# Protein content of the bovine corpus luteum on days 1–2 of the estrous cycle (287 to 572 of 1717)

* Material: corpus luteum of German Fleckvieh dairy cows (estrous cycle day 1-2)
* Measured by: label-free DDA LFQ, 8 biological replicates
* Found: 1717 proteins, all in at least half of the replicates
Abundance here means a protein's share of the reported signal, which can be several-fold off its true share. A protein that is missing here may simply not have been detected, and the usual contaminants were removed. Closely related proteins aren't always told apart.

CCT4 (T-complex protein 1 subunit delta): 0.031%; HK1 (hexokinase): 0.031%; COPB1 (Coatomer subunit beta): 0.031%; PRDX5 (Peroxiredoxin-5, mitochondrial): 0.031%; DDX39B (Spliceosome RNA helicase DDX39B): 0.031%; KPNB1 (Karyopherin subunit beta 1): 0.031%; RHOA (Transforming protein RhoA): 0.03%; YWHAH (14-3-3 protein eta): 0.03%; CCT3 (T-complex protein 1 subunit gamma): 0.03%; DDOST (Dolichyl-diphosphooligosaccharide--protein glycosyltransferase 48 kDa subunit): 0.03%; HNRNPH1 (Heteroous nuclear ribonucleoprotein H1): 0.03%; AP2B1 (AP-2 complex subunit beta): 0.03%; COPG1 (Coatomer subunit gamma-1): 0.03%; A0A3Q1LWV8 (Ig-like domain-containing protein): 0.03%; UQCRC1 (Ubiquinol-cytochrome c reductase core protein 1): 0.03%; PPP2CA (Serine/threonine-protein phosphatase 2A catalytic subunit alpha isoform): 0.03%; HDGF (Hepatoma-derived growth factor): 0.03%; BCAT2 (Branched-chain-amino-acid aminotransferase, mitochondrial): 0.029%; RPLP1 (Large ribosomal subunit protein P1): 0.029%; MYL12B/MYL9 (Myosin regulatory light chain 12B): 0.029%; CAPZB (F-actin-capping protein subunit beta): 0.029%; C4BPA (C4b-binding protein alpha chain): 0.029%; TUBB6 (Tubulin beta-6 chain): 0.029%; Q2KIT0 (Protein HP-20 homolog): 0.029%; SDHA (Succinate dehydrogenase [ubiquinone] flavoprotein subunit, mitochondrial): 0.029%; PABPC1 (Polyadenylate-binding protein 1): 0.029%; FKBP3 (Peptidyl-prolyl cis-trans isomerase FKBP3): 0.029%; COX5A (Cytochrome c oxidase subunit 5A, mitochondrial): 0.029%; F2 (Prothrombin): 0.028%.
CCT7 (T-complex protein 1 subunit eta): 0.028%; CAPN2 (Calpain-2 catalytic subunit): 0.028%; NME1-2 (Nucleoside diphosphate kinase A 2): 0.028%; IPO5 (Importin 5): 0.028%; USP5 (Ubiquitin carboxyl-terminal hydrolase): 0.028%; SH3BGRL3 (SH3 domain-binding glutamic acid-rich-like protein 3): 0.028%; APOD (Apolipoprotein D): 0.028%; FKBP10 (Peptidyl-prolyl cis-trans isomerase FKBP10): 0.028%; CTSB (Cathepsin B): 0.028%; FKBP4 (peptidylprolyl isomerase): 0.028%; RPN2 (Dolichyl-diphosphooligosaccharide--protein glycosyltransferase subunit 2): 0.028%; LSS (Lanosterol synthase): 0.027%; COPA (Coatomer subunit alpha): 0.027%; PEBP1 (Phosphatidylethanolamine-binding protein 1): 0.027%; POR (NADPH--cytochrome P450 reductase): 0.027%; PSMA5 (Proteasome subunit alpha type-5): 0.027%; MTPN (Myotrophin): 0.026%; APOC3 (Apolipoprotein C-III): 0.026%; MYH10 (Myosin-10): 0.026%; LGALS3BP (Galectin-3-binding protein): 0.026%; GOT1 (Aspartate aminotransferase, cytoplasmic): 0.026%; APOA2 (Apolipoprotein A-II): 0.026%; PGM2 (Phosphoglucomutase 2): 0.026%; LONP1 (Lon protease homolog, mitochondrial): 0.026%; PSMD2 (26S proteasome non-ATPase regulatory subunit 2): 0.026%; CAND1 (Cullin-associated NEDD8-dissociated protein 1): 0.026%; CFB (Complement factor B): 0.026%; CNDP2 (Cytosolic non-specific dipeptidase): 0.025%; LPP (LIM domain containing preferred translocation partner in lipoma): 0.025%.
COPE (Coatomer subunit epsilon): 0.025%; COX6B1 (Cytochrome c oxidase subunit 6B1): 0.025%; MYL1/MYL3 (Myosin light chain 1/3, skeletal muscle isoform): 0.025%; CAT (Catalase): 0.025%; APOA4 (Apolipoprotein A-IV): 0.025%; PLOD2 (procollagen-lysine 5-dioxygenase): 0.025%; TNN (Tenascin N): 0.024%; RAB2A (Ras-related protein Rab-2A): 0.024%; RANBP1 (Ran-specific GTPase-activating protein): 0.024%; ALDH7A1 (aldehyde dehydrogenase (NAD(+))): 0.024%; RBM3 (RNA binding motif protein 3): 0.024%; ATOX1 (Copper transport protein ATOX1): 0.024%; ECE1 (Endothelin-converting enzyme 1): 0.024%; SEC13 (Protein SEC13 homolog): 0.024%; ERP44 (Endoplasmic reticulum resident protein 44): 0.023%; RPL30 (Large ribosomal subunit protein eL30): 0.023%; PLG (Plasminogen): 0.023%; RBP4 (Retinol-binding protein 4): 0.023%; CLIC4 (Chloride intracellular channel protein 4): 0.023%; MATR3 (Matrin 3): 0.023%; CFDP2 (Craniofacial development protein 2): 0.023%; GNS (N-acetylglucosamine-6-sulfatase): 0.023%; BLVRB (Flavin reductase (NADPH)): 0.023%; A0A3Q1LPG0 (Ig-like domain-containing protein): 0.023%; NIBAN1 (Niban apoptosis regulator 1): 0.023%; ACADVL (Very long-chain specific acyl-CoA dehydrogenase, mitochondrial): 0.023%; PSMA7 (Proteasome subunit alpha type-7): 0.022%; GUSB (Beta-glucuronidase): 0.022%; KHSRP (KH-type splicing regulatory protein): 0.022%.
MANF (Mesencephalic astrocyte-derived neurotrophic factor): 0.022%; ACAT1 (Acetyl-CoA acetyltransferase, mitochondrial): 0.022%; NAPA (NSF attachment protein alpha): 0.022%; COX4I1 (Cytochrome c oxidase subunit 4 isoform 1, mitochondrial): 0.022%; NT5E (5'-nucleotidase): 0.022%; RPS28 (Small ribosomal subunit protein eS28): 0.022%; RAB6A (RAB6A, member RAS onco family): 0.022%; SERPIND1 (Serpin family D member 1): 0.022%; ANP32A (Acidic leucine-rich nuclear phosphoprotein 32 family member A): 0.022%; PLBD2 (Putative phospholipase B-like 2): 0.022%; DCTN2 (Dynactin subunit 2): 0.022%; PSMD1 (26S proteasome non-ATPase regulatory subunit 1): 0.022%; LMAN2 (LMAN2 protein): 0.021%; APOB (Apolipoprotein B): 0.021%; EPRS1 (Glutamyl-prolyl-tRNA synthetase 1): 0.021%; RPS21 (Small ribosomal subunit protein eS21): 0.021%; SELENBP1 (Methanethiol oxidase): 0.021%; NDUFS1 (NADH-ubiquinone oxidoreductase 75 kDa subunit, mitochondrial): 0.021%; ARCN1 (Coatomer subunit delta): 0.021%; TIMP1 (Metalloproteinase inhibitor 1): 0.021%; RPS19 (Small ribosomal subunit protein eS19): 0.021%; PHB1 (Prohibitin 1): 0.021%; RPS5 (Small ribosomal subunit protein uS7): 0.021%; DSTN (Destrin): 0.021%; SEPTIN2 (Septin-2): 0.021%; CNBP (CCHC-type zinc finger nucleic acid binding protein): 0.021%; ASRGL1 (Isoaspartyl peptidase/L-asparaginase): 0.021%; GNB2 (Guanine nucleotide-binding protein G(I)/G(S)/G(T) subunit beta-2): 0.021%; SOD2 (Superoxide dismutase [Mn], mitochondrial): 0.021%.
ATIC (Bifunctional purine biosynthesis protein ATIC): 0.02%; KCTD12 (Potassium channel tetramerization domain containing 12): 0.02%; G3N0S9 (Sushi domain-containing protein): 0.02%; PRPF19 (Pre-mRNA-processing factor 19): 0.02%; RPS18 (Small ribosomal subunit protein uS13): 0.02%; GLRX5 (GLRX5 protein): 0.02%; PITRM1 (Presequence protease, mitochondrial): 0.02%; RPS27A/UBA52/UBB/… (Ubiquitin-ribosomal protein eS31 fusion protein): 0.02%; TXNL1 (Thioredoxin like 1): 0.02%; HADHA (enoyl-CoA hydratase): 0.02%; CYC1 (Cytochrome c1, heme protein, mitochondrial): 0.02%; SERBP1 (SERPINE1 mRNA binding protein 1): 0.02%; ACTN1 (Alpha-actinin-1): 0.02%; SHMT2 (Serine hydroxymethyltransferase, mitochondrial): 0.02%; SPARC (SPARC): 0.02%; RPS7 (Small ribosomal subunit protein eS7): 0.02%; PFKL (ATP-dependent 6-phosphofructokinase, liver type): 0.02%; GLUD1 (Glutamate dehydrogenase 1, mitochondrial): 0.02%; UQCRH (Cytochrome b-c1 complex subunit 6, mitochondrial): 0.02%; SRSF2 (Serine/arginine-rich splicing factor 2): 0.02%; SUOX (sulfite oxidase): 0.019%; AMBP (Protein AMBP): 0.019%; RPL22 (Large ribosomal subunit protein eL22): 0.019%; FUBP1 (Far upstream element binding protein 1): 0.019%; DPP3 (Dipeptidyl peptidase 3): 0.019%; LAMB1 (Laminin subunit beta 1): 0.019%; RPS3A (Small ribosomal subunit protein eS1): 0.019%; NUTF2 (Nuclear transport factor 2): 0.019%; TALDO1 (Transaldolase): 0.019%.
TMED10 (Transmembrane emp24 domain-containing protein 10): 0.019%; RPL9 (Large ribosomal subunit protein uL6): 0.019%; CAVIN1 (Caveolae associated protein 1): 0.019%; Q2KIX7 (Protein HP-25 homolog 1): 0.019%; CD5L (CD5 molecule like): 0.019%; ATP6V1A (V-type proton ATPase catalytic subunit A): 0.019%; IMMT (MICOS complex subunit MIC60): 0.019%; CDC37 (Hsp90 co-chaperone Cdc37): 0.019%; LMNB2 (Lamin B2): 0.019%; FDXR (NADPH:adrenodoxin oxidoreductase, mitochondrial): 0.019%; QDPR (Dihydropteridine reductase): 0.019%; UGGT1 (UDP-glucose glycoprotein glucosyltransferase 1): 0.019%; C1QBP (Complement component 1 Q subcomponent-binding protein, mitochondrial): 0.019%; OAT (Ornithine aminotransferase, mitochondrial): 0.019%; LRPPRC (Leucine rich pentatricopeptide repeat containing): 0.018%; PSMA1 (Proteasome subunit alpha type-1): 0.018%; PSMA6 (Proteasome subunit alpha type-6): 0.018%; CDC42 (Cell division control protein 42 homolog): 0.018%; EIF1 (Eukaryotic translation initiation factor 1): 0.018%; SRSF1 (Serine/arginine-rich splicing factor 1): 0.018%; PGRMC1 (Membrane-associated progesterone receptor component 1): 0.018%; TXN2 (Thioredoxin, mitochondrial): 0.018%; ERH (Enhancer of rudimentary homolog): 0.018%; CAST (Calpastatin): 0.018%; LARP1 (La ribonucleoprotein 1, translational regulator): 0.018%; SRSF3 (Serine/arginine-rich splicing factor 3): 0.018%; UQCRC2 (Cytochrome b-c1 complex subunit 2, mitochondrial): 0.018%; LAMC1 (Laminin subunit gamma 1): 0.018%; RBMX (RNA-binding motif protein, X chromosome): 0.018%.
GSTA5 (Glutathione S-transferase): 0.018%; CCT6A (T-complex protein 1 subunit zeta): 0.018%; DHX9 (ATP-dependent RNA helicase A): 0.017%; FDFT1 (Squalene synthase): 0.017%; CSDE1 (Cold shock domain containing E1): 0.017%; AK2 (Adenylate kinase 2, mitochondrial): 0.017%; PSME1 (Proteasome activator complex subunit 1): 0.017%; RBBP4 (Histone-binding protein RBBP4): 0.017%; EIF3I (Eukaryotic translation initiation factor 3 subunit I): 0.017%; ATP5PD (ATP synthase peripheral stalk subunit d, mitochondrial): 0.017%; LAP3 (Cytosol aminopeptidase): 0.017%; PTGFRN (Prostaglandin F2 receptor inhibitor): 0.017%; HMOX2 (heme oxygenase (biliverdin-producing)): 0.017%; PA2G4 (Proliferation-associated 2G4): 0.017%; DBNL (Drebrin-like protein): 0.017%; NME2 (Nucleoside diphosphate kinase B): 0.017%; UCHL3 (Ubiquitin carboxyl-terminal hydrolase isozyme L3): 0.017%; P3H1 (procollagen-proline 3-dioxygenase): 0.017%; SSB (Lupus La protein homolog): 0.017%; DLST (Dihydrolipoyllysine-residue succinyltransferase component of 2-oxoglutarate dehydrogenase complex, mitochondrial): 0.016%; RAB14 (Ras-related protein Rab-14): 0.016%; IDH3A (Isocitrate dehydrogenase [NAD] subunit alpha, mitochondrial): 0.016%; PDLIM1 (PDZ and LIM domain protein 1): 0.016%; DDX1 (ATP-dependent RNA helicase DDX1): 0.016%; USP14 (Ubiquitin carboxyl-terminal hydrolase 14): 0.016%; ACAA2 (3-ketoacyl-CoA thiolase, mitochondrial): 0.016%; COL6A3 (Collagen type VI alpha 3 chain): 0.016%; C9 (Complement component C9): 0.016%; EIF3B (Eukaryotic translation initiation factor 3 subunit B): 0.016%.
LRPAP1 (LDL receptor related protein associated protein 1): 0.016%; HNRPC (Heterogeneous nuclear ribonucleoprotein C (C1/C2)): 0.016%; EIF3C (Eukaryotic translation initiation factor 3 subunit C): 0.016%; PCNA (Proliferating cell nuclear antigen): 0.016%; PCBP2 (Poly(rC) binding protein 2): 0.016%; HPRT1 (Hypoxanthine-guanine phosphoribosyltransferase): 0.016%; ADH5 (Alcohol dehydrogenase class-3): 0.016%; AKR1A1 (Aldo-keto reductase family 1 member A1): 0.016%; DDB1 (DNA damage-binding protein 1): 0.016%; PDHA1 (Pyruvate dehydrogenase E1 component subunit alpha, somatic form, mitochondrial): 0.016%; SARS1 (Serine--tRNA ligase, cytoplasmic): 0.016%; RAC1 (Ras-related C3 botulinum toxin substrate 1): 0.016%; COL1A1 (Collagen alpha-1(I) chain): 0.016%; EIF3A (Eukaryotic translation initiation factor 3 subunit A): 0.016%; EIF1AX (Eukaryotic translation initiation factor 4C): 0.016%; CLTA (Clathrin light chain A): 0.016%; COX5B (Cytochrome c oxidase subunit 5B, mitochondrial): 0.016%; RPS17 (Small ribosomal subunit protein eS17): 0.015%; TMED9 (Transmembrane emp24 domain-containing protein 9): 0.015%; SRI (Sorcin): 0.015%; RPL5 (Large ribosomal subunit protein uL18): 0.015%; ALDH9A1 (4-trimethylaminobutyraldehyde dehydrogenase): 0.015%; SUCLA2 (Succinate--CoA ligase [ADP-forming] subunit beta, mitochondrial): 0.015%; EPHX2 (Epoxide hydrolase 2): 0.015%; ATP5F1C (ATP synthase F(1) complex subunit gamma, mitochondrial): 0.015%; RDX (Radixin): 0.015%; GRPEL1 (GrpE protein homolog 1, mitochondrial): 0.015%; NONO (Non-POU domain containing octamer binding): 0.015%; RPS11 (Small ribosomal subunit protein uS17): 0.015%.
ANXA5 (Annexin A5): 0.015%; CFI (Complement factor I): 0.015%; MAP1B (Microtubule associated protein 1B): 0.015%; NPEPPS (Aminopeptidase): 0.015%; STRAP (Serine-threonine kinase receptor-associated protein): 0.014%; PPP1CA (Serine/threonine-protein phosphatase PP1-alpha catalytic subunit): 0.014%; RTN4 (Reticulon): 0.014%; CRIP1 (Cysteine-rich protein 1): 0.014%; PHB2 (Prohibitin-2): 0.014%; COLGALT1 (Procollagen galactosyltransferase 1): 0.014%; PRKAR1A (cAMP-dependent protein kinase type I-alpha regulatory subunit): 0.014%; TMED7 (TMED7 protein): 0.014%; TMOD3 (Tropomodulin 3): 0.014%; GLRX3 (Glutaredoxin-3): 0.014%; VTN (Vitronectin): 0.014%; RTRAF (RNA transcription, translation and transport factor protein): 0.014%; PGM1 (Phosphoglucomutase-1): 0.014%; SULT1A1 (Sulfotransferase 1A1): 0.014%; PRKAR2A (cAMP-dependent protein kinase type II-alpha regulatory subunit): 0.014%; G3BP1 (Ras GTPase-activating protein-binding protein 1): 0.014%; LRRC59 (Leucine-rich repeat-containing protein 59): 0.014%; IFI30 (Gamma-interferon-inducible lysosomal thiol reductase): 0.014%; PDHB (Pyruvate dehydrogenase E1 component subunit beta, mitochondrial): 0.014%; CSE1L (Exportin-2): 0.014%; HADHB (Trifunctional enzyme subunit beta, mitochondrial): 0.013%; ELAVL1 (ELAV-like protein): 0.013%; STAT1 (Signal transducer and activator of transcription): 0.013%; PSMD11 (26S proteasome non-ATPase regulatory subunit 11): 0.013%; DLD (Dihydrolipoyl dehydrogenase, mitochondrial): 0.013%.
PSMC2 (26S proteasome regulatory subunit 7): 0.013%; ECHS1 (Enoyl-CoA hydratase, mitochondrial): 0.013%; SF3B3 (Splicing factor 3B subunit 3): 0.013%; ESD (S-formylglutathione hydrolase): 0.013%; AKR7A2 (Aldo-keto reductase family 7 member A2): 0.013%; GLO1 (Lactoylglutathione lyase): 0.013%; AIFM1 (Apoptosis inducing factor mitochondria associated 1): 0.013%; CLEC3B (Tetranectin): 0.013%; PSMC6 (26S proteasome regulatory subunit 10B): 0.013%; PRMT1 (type I protein arginine methyltransferase): 0.013%; MYDGF (Myeloid-derived growth factor): 0.013%; UBE2N (Ubiquitin-conjugating enzyme E2 N): 0.013%; RPL38 (Large ribosomal subunit protein eL38): 0.013%; MT-CO2 (Cytochrome c oxidase subunit 2): 0.013%; COTL1 (Coactosin-like protein): 0.013%; ARPC2 (Actin-related protein 2/3 complex subunit 2): 0.013%; NAP1L1 (Nucleosome assembly protein 1-like 1): 0.013%; ALDH18A1 (Delta-1-pyrroline-5-carboxylate synthase): 0.013%; RARS1 (Arginine--tRNA ligase, cytoplasmic): 0.013%; PSMD4 (26S proteasome non-ATPase regulatory subunit 4): 0.013%; GFPT2 (Glutamine--fructose-6-phosphate aminotransferase [isomerizing] 2): 0.013%; PSMA4 (Proteasome subunit alpha type-4): 0.013%; LETM1 (Mitochondrial proton/calcium exchanger protein): 0.013%; FUS (RNA-binding protein FUS): 0.013%; NNT (NAD(P) transhydrogenase, mitochondrial): 0.013%.